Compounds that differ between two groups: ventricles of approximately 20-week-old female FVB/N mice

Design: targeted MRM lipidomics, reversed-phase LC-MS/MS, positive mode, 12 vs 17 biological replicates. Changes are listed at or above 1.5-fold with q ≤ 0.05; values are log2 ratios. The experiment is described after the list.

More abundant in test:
Molecule	Log2 ratio
PC P-16:0/18:1	+1.0
PC P-18:1/18:1	+0.9
PC O-42:8	+0.8
PE 18:1_18:2	+0.8
PE 16:1_18:2	+0.8
PE O-18:1/18:2	+0.7
PI 18:1_18:2	+0.7
PE P-18:1/18:2	+0.7
PI 16:0_20:3	+0.7
PI 34:1	+0.7
PE O-18:1/22:6	+0.7
PI 18:0_18:1	+0.7
PE O-38:5	+0.6
PE P-18:1/22:5	+0.6

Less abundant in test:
Name	Log2 ratio
Hex2Cer 16:1;O2/24:1	-1.1
PC O-46:7	-1.0
LPC 22:6;O	-1.0
LPE P-20:0	-1.0
GM3 18:1;O2/22:0	-0.9
LPE P-18:0	-0.9
LPC O-18:0	-0.9
CE 20:4;O	-0.9
DE 20:4	-0.9
SM 18:0;O2/14:0	-0.9
PC P-44:5	-0.8
DE 18:1	-0.8
SM 34:3;O2	-0.8
CE 20:5	-0.8
HexCer 16:1;O2/24:0	-0.8
CAR 18:0;OH	-0.8
HexCer 18:1;O2/24:0	-0.8
CE 17:0	-0.8
GM3 18:1;O2/18:0	-0.7
PC O-44:7	-0.7
LPC P-18:0	-0.7
LPE P-18:1	-0.7
CE 18:2;O	-0.7
CAR 18:0	-0.7
PE 36:0	-0.7
DG 14:0_16:0	-0.7
CE 22:6;O	-0.7
CE 16:2	-0.7
LPC P-18:1	-0.7
CE 18:0	-0.7
LPC O-24:1	-0.7
PC O-42:5	-0.7
PC O-36:0	-0.7
PC 42:3	-0.7
Cer 18:0;O2/16:0	-0.6
PC P-42:5	-0.6
CE 18:3	-0.6
LPC 22:1	-0.6
Hex2Cer 18:1;O2/24:0	-0.6
DG 16:0_16:0	-0.6
LPC 16:0	-0.6
SM 18:2;O2/18:1	-0.6
PC O-32:2	-0.6
GM3 18:1;O2/20:0	-0.6
SM 40:1;O2	-0.6
HexCer 18:1;O2/16:0	-0.6
FA 18:0	-0.6
DG 18:1_20:5	-0.6
Cer 19:1;O2/22:0	-0.6
PE P-20:0/22:6	-0.6
PC 34:5	-0.6
HexCer 18:1;O2/22:0	-0.6
SM 44:2;O2	-0.6
DG 16:1_18:1	-0.6

The two groups: caPI3K transgene (homozygous) vs non-transgenic, females. This comparison uses ventricles from about 20-week-old female FVB/N mice. One group carries two copies of a heart-specific, constitutively active class IA PI3K transgene and the other no transgene. Active PI3K signals through Akt to produce enlarged hearts with preserved or enhanced function, resembling an athlete's heart. Lipids were measured by targeted LC-MS/MS.

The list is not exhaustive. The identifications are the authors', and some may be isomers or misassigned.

Ether and plasmalogen choline and ethanolamine phospholipids (PC P-16:0/18:1, PC P-18:1/18:1) rise, as do several PE and PI species carrying linoleate (18:2). GM3 and hexosylceramide species fall; the study links GM3 to regulation of the IGF1-PI3K pathway. Many of the other decreases are in low-abundance species such as oxidised cholesteryl esters.